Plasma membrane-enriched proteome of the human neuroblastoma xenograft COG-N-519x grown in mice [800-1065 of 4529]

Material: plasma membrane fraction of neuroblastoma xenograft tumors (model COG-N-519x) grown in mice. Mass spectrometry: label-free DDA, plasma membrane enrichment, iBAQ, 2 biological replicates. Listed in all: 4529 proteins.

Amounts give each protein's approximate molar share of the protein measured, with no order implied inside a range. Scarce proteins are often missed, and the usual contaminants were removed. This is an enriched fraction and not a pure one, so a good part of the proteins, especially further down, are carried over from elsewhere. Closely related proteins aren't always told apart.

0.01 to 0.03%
gene	protein_name	known_location
ABCE1	ATP-binding cassette sub-family E member 1	cytoplasm and mitochondrion
ACLY	ATP-citrate synthase	cytoplasm and cytosol
ACSL1	Long-chain-fatty-acid--CoA ligase 1	mitochondrion and peroxisome
ACTN4	Alpha-actinin-4	nucleus and cytoplasm
ACTR2	Actin-related protein 2	cytoplasm and cytoskeleton
ADAM10	Disintegrin and metalloproteinase domain-containing protein 10	cell membrane and Golgi
AGPS	Alkyldihydroxyacetonephosphate synthase, peroxisomal	peroxisome
AIMP1	Aminoacyl tRNA synthase complex-interacting multifunctional protein 1	nucleus and cytoplasm
AK1	Adenylate kinase isoenzyme 1	cytoplasm
AK2	Adenylate kinase 2, mitochondrial	mitochondrion
ALDH3A2	Aldehyde dehydrogenase family 3 member A2	microsome membrane and endoplasmic reticulum
ALG2	Alpha-1,3/1,6-mannosyltransferase ALG2	endoplasmic reticulum
ANP32E	Acidic leucine-rich nuclear phosphoprotein 32 family member E	cytoplasm and nucleus
ANXA6	Annexin A6	cytoplasm and melanosome
APOOL	MICOS complex subunit MIC27	mitochondrion
APP	Amyloid-beta precursor protein	cell membrane and membrane
ARPC4	Actin-related protein 2/3 complex subunit 4	cytoplasm and cytoskeleton
ATP2B4	Plasma membrane calcium-transporting ATPase 4	cell membrane and cell projection
ATP6V1C1	V-type proton ATPase subunit C 1	cytoplasmic vesicle and secretory vesicle
ATP8A1	Phospholipid-transporting ATPase IA	cytoplasmic vesicle and secretory vesicle
BAX	Apoptosis regulator BAX	mitochondrion and cytoplasm
BET1L	BET1-like protein	Golgi
BLVRA	Biliverdin reductase A	cytoplasm and cytosol
BRI3BP	BRI3-binding protein	mitochondrion
C12orf57	Protein C10	cytoplasm
CARTPT	Cocaine- and amphetamine-regulated transcript protein	secreted
CASK	Peripheral plasma membrane protein CASK	nucleus and cytoplasm
CBR1	Carbonyl reductase [NADPH] 1	cytoplasm
CD99	CD99 antigen	membrane
CDIPT	CDP-diacylglycerol--inositol 3-phosphatidyltransferase	endoplasmic reticulum and cell membrane
CDS2	Phosphatidate cytidylyltransferase 2	endoplasmic reticulum
CERS2	Ceramide synthase 2	endoplasmic reticulum
CHCHD6	MICOS complex subunit MIC25	mitochondrion
CHID1	Chitinase domain-containing protein 1	secreted and lysosome
CHMP1A	Charged multivesicular body protein 1a	cytoplasm and endosome membrane
CHMP4A	Charged multivesicular body protein 4a	cytoplasmic vesicle membrane and late endosome membrane
CHST11	Carbohydrate sulfotransferase 11	Golgi
CIAO2B	Cytosolic iron-sulfur assembly component 2B	nucleus and cytoplasm
CLGN	Calmegin	endoplasmic reticulum
CLNS1A	Methylosome subunit pICln	cytoplasm and cytosol
CLU	Clusterin	secreted and cytoplasm
COPA	Coatomer subunit alpha	cytoplasm and Golgi
COPB2	Coatomer subunit beta'	cytoplasm and cytosol
COPG1	Coatomer subunit gamma-1	cytoplasm and Golgi
COPZ1	Coatomer subunit zeta-1	cytoplasm and Golgi
CRIP2	Cysteine-rich protein 2	
CRMP1	Dihydropyrimidinase-related protein 1	cytoplasm and cytoskeleton
CSNK2B	Casein kinase II subunit beta	nucleus
DDAH1	N(G),N(G)-dimethylarginine dimethylaminohydrolase 1	
DDX19A	ATP-dependent RNA helicase DDX19A	cytoplasm and nucleus
DDX3X	ATP-dependent RNA helicase DDX3X	cell membrane and nucleus
DHX9	ATP-dependent RNA helicase A	nucleus and nucleoplasm
DLG1	Disks large homolog 1	cell membrane and basolateral cell membrane
DLL3	Delta-like protein 3	membrane
DNAJC11	DnaJ homolog subfamily C member 11	mitochondrion
DOLPP1	Dolichyldiphosphatase 1	endoplasmic reticulum
DSTN	Destrin	
DYNC1H1	Cytoplasmic dynein 1 heavy chain 1	cytoplasm and cytoskeleton
DYNC1I2	Cytoplasmic dynein 1 intermediate chain 2	cytoplasm and cytoskeleton
EHD1	EH domain-containing protein 1	recycling endosome membrane and early endosome membrane
EIF2S1	Eukaryotic translation initiation factor 2 subunit 1	cytoplasm and stress granule
EIF3G	Eukaryotic translation initiation factor 3 subunit G	cytoplasm and nucleus
EIF3K	Eukaryotic translation initiation factor 3 subunit K	nucleus and cytoplasm
EIF4A2	Eukaryotic initiation factor 4A-II	
EIF4A3	Eukaryotic initiation factor 4A-III	nucleus and cytoplasm
ELOB	Elongin-B	nucleus
ELOC	Elongin-C	nucleus
EMC1	ER membrane protein complex subunit 1	endoplasmic reticulum
EMC2	ER membrane protein complex subunit 2	endoplasmic reticulum
EMC3	ER membrane protein complex subunit 3	endoplasmic reticulum
ERGIC1	Endoplasmic reticulum-Golgi intermediate compartment protein 1	endoplasmic reticulum and Golgi
ERH	Enhancer of rudimentary homolog	nucleus
FABP4	Fatty acid-binding protein, adipocyte	cytoplasm and nucleus
FAM234A	Protein FAM234A	membrane
FBLN1	Fibulin-1	secreted and extracellular space
FHL1	Four and a half LIM domains protein 1	cytoplasm and nucleus
FKBP2	Peptidyl-prolyl cis-trans isomerase FKBP2	endoplasmic reticulum
FKBP3	Peptidyl-prolyl cis-trans isomerase FKBP3	nucleus
FKBP4	Peptidyl-prolyl cis-trans isomerase FKBP4	cytoplasm and cytosol
FLNA	Filamin-A	cytoplasm and cell cortex
FUNDC2	FUN14 domain-containing protein 2	mitochondrion and nucleus
GAA	Lysosomal alpha-glucosidase	lysosome
GAR1	H/ACA ribonucleoprotein complex subunit 1	nucleus and nucleolus
GART	Trifunctional purine biosynthetic protein adenosine-3	
GDAP1L1	Ganglioside-induced differentiation-associated protein 1-like 1	
GDPD1	Lysophospholipase D GDPD1	cytoplasm and membrane
GET3	ATPase GET3	cytoplasm and endoplasmic reticulum
GLIPR2	Golgi-associated plant pathogenesis-related protein 1	Golgi
GLRX3	Glutaredoxin-3	cytoplasm and cytosol
GNAZ	Guanine nucleotide-binding protein G(z) subunit alpha	membrane
GNPDA1	Glucosamine-6-phosphate deaminase 1	cytoplasm
GOLM1	Golgi membrane protein 1	Golgi
H1-0	Histone H1.0	nucleus and chromosome
HACD2	Very-long-chain (3R)-3-hydroxyacyl-CoA dehydratase 2	endoplasmic reticulum
HADHB	Trifunctional enzyme subunit beta, mitochondrial	mitochondrion and endoplasmic reticulum
HK1	Hexokinase-1	mitochondrion and cytoplasm
HMGN1	Non-histone chromosomal protein HMG-14	nucleus and cytoplasm
HMGN2/HMGN3	Non-histone chromosomal protein HMG-17	nucleus and cytoplasm
HNRNPA0	Heterogeneous nuclear ribonucleoprotein A0	nucleus
HNRNPR	Heterogeneous nuclear ribonucleoprotein R	nucleus and microsome
HS2ST1	Heparan sulfate 2-O-sulfotransferase 1	Golgi
HSDL1	Inactive hydroxysteroid dehydrogenase-like protein 1	mitochondrion
ICAM2	Intercellular adhesion molecule 2	membrane and cell projection
IGF2BP1	Insulin-like growth factor 2 mRNA-binding protein 1	nucleus and cytoplasm
IGF2R	Cation-independent mannose-6-phosphate receptor	Golgi and endosome membrane
IPO9	Importin-9	cytoplasm and nucleus
ITGB1	Integrin beta-1	cell membrane and cell projection
JAGN1	Protein jagunal homolog 1	endoplasmic reticulum
KDELR1	ER lumen protein-retaining receptor 1	Golgi and cytoplasmic vesicle
KHDRBS1	KH domain-containing, RNA-binding, signal transduction-associated protein 1	nucleus and cytoplasm
LAMP1	Lysosome-associated membrane glycoprotein 1	lysosome and endosome membrane
LBR	Delta(14)-sterol reductase LBR	nucleus and endoplasmic reticulum
LETM1	Mitochondrial proton/calcium exchanger protein	mitochondrion
LIN7C	Protein lin-7 homolog C	cell membrane and basolateral cell membrane
LMAN2L	VIP36-like protein	endoplasmic reticulum and Golgi
LRRC8A	Volume-regulated anion channel subunit LRRC8A	cell membrane and lysosome
LSAMP	Limbic system-associated membrane protein	cell membrane
LSM2	U6 snRNA-associated Sm-like protein LSm2	nucleus
LSM8	U6 snRNA-associated Sm-like protein LSm8	nucleus
MAD2L1	Mitotic spindle assembly checkpoint protein MAD2A	nucleus and chromosome
MAGOH	Protein mago nashi homolog	nucleus and cytoplasm
MAP1B	Microtubule-associated protein 1B	cytoplasm and cytoskeleton
MAP1LC3B/MAP1LC3B2	Microtubule-associated protein 1 light chain 3 beta	cytoplasmic vesicle and autophagosome membrane
MAT2A	S-adenosylmethionine synthase isoform type-2	
MBP	Myelin basic protein	myelin membrane and nucleus
MCM7	DNA replication licensing factor MCM7	nucleus and chromosome
MEAK7	MTOR-associated protein MEAK7	membrane and cytoplasm
MELTF	Melanotransferrin	cell membrane
MESD	LRP chaperone MESD	endoplasmic reticulum
MICOS10	MICOS complex subunit MIC10	mitochondrion
MOGS	Mannosyl-oligosaccharide glucosidase	endoplasmic reticulum
MPP1	55 kDa erythrocyte membrane protein	cell membrane and cell projection
MRPL2	Large ribosomal subunit protein uL2m	mitochondrion
MRPS17	Small ribosomal subunit protein uS17m	mitochondrion
MT-ATP8	ATP synthase F(0) complex subunit 8	mitochondrion
MTAP	S-methyl-5'-thioadenosine phosphorylase	cytoplasm and nucleus
MTHFD1	C-1-tetrahydrofolate synthase, cytoplasmic	cytoplasm
MTPN	Myotrophin	cytoplasm and nucleus
MYO1B	Unconventional myosin-Ib	
NANS	N-acetylneuraminate-9-phosphate synthase	
NARS1	Asparagine--tRNA ligase, cytoplasmic	cytoplasm
NCBP2AS2	Protein NCBP2AS2	
NDUFA10	NADH dehydrogenase [ubiquinone] 1 alpha subcomplex subunit 10, mitochondrial	mitochondrion
NDUFB3	NADH dehydrogenase [ubiquinone] 1 beta subcomplex subunit 3	mitochondrion
NDUFC2/NDUFC2-KCTD14	NADH dehydrogenase [ubiquinone] 1 subunit C2	mitochondrion
NDUFS7	NADH dehydrogenase [ubiquinone] iron-sulfur protein 7, mitochondrial	mitochondrion
NEGR1	Neuronal growth regulator 1	cell membrane
NOMO2/NOMO3	BOS complex subunit NOMO2	endoplasmic reticulum
NUCB1	Nucleobindin-1	Golgi and cytoplasm
NUCB2	Nucleobindin-2	Golgi and membrane
NUDC	Nuclear migration protein nudC	cytoplasm and cytoskeleton
NUP210	Nuclear pore membrane glycoprotein 210	nucleus and nuclear pore complex
NUP93	Nuclear pore complex protein Nup93	nucleus and nuclear pore complex
OSBPL8	Oxysterol-binding protein-related protein 8	endoplasmic reticulum and nucleus
OXSR1	Serine/threonine-protein kinase OSR1	cytoplasm
PAFAH1B2	Platelet-activating factor acetylhydrolase IB subunit alpha2	cytoplasm
PALM	Paralemmin-1	cell membrane and cell projection
PCOLCE	Procollagen C-endopeptidase enhancer 1	secreted
PDCD5	Programmed cell death protein 5	
PDCD6IP	Programmed cell death 6-interacting protein	cytoplasm and cytosol
PFDN2	Prefoldin subunit 2	nucleus and cytoplasm
PFDN5	Prefoldin subunit 5	nucleus and cytoplasm
PFDN6	Prefoldin subunit 6	
PGD	6-phosphogluconate dehydrogenase, decarboxylating	cytoplasm
PI4K2A	Phosphatidylinositol 4-kinase type 2-alpha	Golgi and membrane raft
PIN1	Peptidyl-prolyl cis-trans isomerase NIMA-interacting 1	nucleus and cytoplasm
PLXNA1	Plexin-A1	cell membrane
PNP	Purine nucleoside phosphorylase	cytoplasm
PPT1	Palmitoyl-protein thioesterase 1	lysosome and secreted
PRDX5	Peroxiredoxin-5, mitochondrial	mitochondrion and cytoplasm
PRPS1	Ribose-phosphate pyrophosphokinase 1	
PSAP	Prosaposin	lysosome and secreted
PSMA3	Proteasome subunit alpha type-3	cytoplasm and nucleus
PSMB2	Proteasome subunit beta type-2	cytoplasm and nucleus
PSMB3	Proteasome subunit beta type-3	cytoplasm and nucleus
PSMB5	Proteasome subunit beta type-5	cytoplasm and nucleus
PSMC2	26S proteasome regulatory subunit 7	cytoplasm
PSMC4	26S proteasome regulatory subunit 6B	cytoplasm and nucleus
PSMC5	26S proteasome regulatory subunit 8	cytoplasm and nucleus
PSMD1	26S proteasome non-ATPase regulatory subunit 1	
PSMD11	26S proteasome non-ATPase regulatory subunit 11	nucleus and cytoplasm
PSMD4	26S proteasome non-ATPase regulatory subunit 4	
PSME1	Proteasome activator complex subunit 1	
PSMF1	Proteasome inhibitor PI31 subunit	cytoplasm and endoplasmic reticulum
PTDSS2	Phosphatidylserine synthase 2	endoplasmic reticulum
QDPR	Dihydropteridine reductase	
QSOX2	Sulfhydryl oxidase 2	membrane and secreted
RAB11FIP1	Rab11 family-interacting protein 1	recycling endosome and cytoplasmic vesicle
RAB3D	Ras-related protein Rab-3D	cell membrane
RAB6B	Ras-related protein Rab-6B	Golgi and endoplasmic reticulum
RAB8A	Ras-related protein Rab-8A	cell membrane and Golgi
RAE1	mRNA export factor RAE1	cytoplasm and nucleus
RANGAP1	Ran GTPase-activating protein 1	cytoplasm and nucleus
RAP2C	Ras-related protein Rap-2c	cytoplasm and recycling endosome membrane
RBM39	RNA-binding protein 39	nucleus
RBMX	RNA-binding motif protein, X chromosome	nucleus
RBX1	E3 ubiquitin-protein ligase RBX1	cytoplasm and nucleus
RCC2	Protein RCC2	nucleus and nucleolus
RETREG2	Reticulophagy regulator 2	endoplasmic reticulum
RMND1	Required for meiotic nuclear division protein 1 homolog	mitochondrion
RNF126	E3 ubiquitin-protein ligase RNF126	cytoplasm and nucleus
RNF5	E3 ubiquitin-protein ligase RNF5	cell membrane and mitochondrion
RPS5	Small ribosomal subunit protein uS7	cytoplasm and nucleus
RUVBL2	RuvB-like 2	nucleus and nucleoplasm
SAMM50	Sorting and assembly machinery component 50 homolog	mitochondrion and cytoplasm
SCRN1	Secernin-1	cytoplasm
SEC11A	Signal peptidase complex catalytic subunit SEC11A	endoplasmic reticulum
SFT2D3	Vesicle transport protein SFT2C	membrane
SLC19A1	Reduced folate transporter	cell membrane and apical cell membrane
SLC35F6	Solute carrier family 35 member F6	mitochondrion and lysosome
SLC38A1	Sodium-coupled neutral amino acid symporter 1	cell membrane
SLC38A2	Sodium-coupled neutral amino acid symporter 2	cell membrane
SLC39A6	Zinc transporter ZIP6	cell membrane and cell projection
SLC39A7	Zinc transporter SLC39A7	endoplasmic reticulum and Golgi
SLC4A1	Band 3 anion transport protein	cell membrane and basolateral cell membrane
SLC7A1	High affinity cationic amino acid transporter 1	cell membrane
SMAP	Small acidic protein	
SNAP25	Synaptosomal-associated protein 25	cytoplasm and perinuclear region
SND1	Staphylococcal nuclease domain-containing protein 1	cytoplasm and nucleus
SNU13	NHP2-like protein 1	nucleus and nucleolus
SSB	Lupus La protein	nucleus
SSBP1	Single-stranded DNA-binding protein, mitochondrial	mitochondrion
STX4	Syntaxin-4	cell membrane and cell projection
SV2A	Synaptic vesicle glycoprotein 2A	presynapse and cytoplasmic vesicle
SYNGR1	Synaptogyrin-1	cytoplasmic vesicle and secretory vesicle
SYT11	Synaptotagmin-11	cytoplasmic vesicle membrane and perikaryon
TALDO1	Transaldolase	nucleus and cytoplasm
TBCA	Tubulin-specific chaperone A	cytoplasm and cytoskeleton
TIMM22	Mitochondrial import inner membrane translocase subunit Tim22	mitochondrion
TIMM29	Mitochondrial import inner membrane translocase subunit Tim29	mitochondrion
TIMM44	Mitochondrial import inner membrane translocase subunit TIM44	mitochondrion
TIMMDC1	Complex I assembly factor TIMMDC1, mitochondrial	mitochondrion
TM9SF3	Transmembrane 9 superfamily member 3	membrane
TMCO1	Calcium load-activated calcium channel	endoplasmic reticulum and Golgi
TMEM115	Transmembrane protein 115	Golgi
TMEM192	Transmembrane protein 192	lysosome and late endosome
TMEM222	Transmembrane protein 222	membrane and cell projection
TMEM51	Transmembrane protein 51	membrane
TMEM9	Proton-transporting V-type ATPase complex assembly regulator TMEM9	lysosome and late endosome membrane
TMOD1	Tropomodulin-1	cytoplasm and cytoskeleton
TMUB1	Transmembrane and ubiquitin-like domain-containing protein 1	membrane and postsynaptic cell membrane
TMX4	Thioredoxin-related transmembrane protein 4	nucleus and endoplasmic reticulum
TOMM5	Mitochondrial import receptor subunit TOM5 homolog	mitochondrion
TPD52	Tumor protein D52	
TPM3	Tropomyosin alpha-3 chain	cytoplasm and cytoskeleton
TSG101	Tumor susceptibility gene 101 protein	cytoplasm and early endosome membrane
TSPAN13	Tetraspanin-13	membrane
TUBG1/TUBG2	Tubulin gamma-1 chain	cytoplasm and cytoskeleton
TXNDC12	Thioredoxin domain-containing protein 12	endoplasmic reticulum
TXNL1	Thioredoxin-like protein 1	cytoplasm and nucleus
U2AF1	Splicing factor U2AF 35 kDa subunit	nucleus
U2AF2	Splicing factor U2AF 65 kDa subunit	nucleus
UBE2G2	Ubiquitin-conjugating enzyme E2 G2	endoplasmic reticulum and lipid droplet
UBE2O	(E3-independent) E2 ubiquitin-conjugating enzyme	cytoplasm and nucleus
UBE2V1	Ubiquitin-conjugating enzyme E2 variant 1	nucleus
UFSP2	Ufm1-specific protease 2	endoplasmic reticulum and cytoplasm
UGGT1	UDP-glucose:glycoprotein glucosyltransferase 1	endoplasmic reticulum
UNC93B1	Protein unc-93 homolog B1	endoplasmic reticulum and endosome
VAMP4	Vesicle-associated membrane protein 4	Golgi
VANGL2	Vang-like protein 2	cell membrane
VARS1	Valine--tRNA ligase	
VPS26B	Vacuolar protein sorting-associated protein 26B	cytoplasm and membrane
VPS28	Vacuolar protein sorting-associated protein 28 homolog	cell membrane and late endosome membrane
VPS29	Vacuolar protein sorting-associated protein 29	cytoplasm and membrane
VPS45	Vacuolar protein sorting-associated protein 45	Golgi and endosome membrane
XPO5	Exportin-5	nucleus and cytoplasm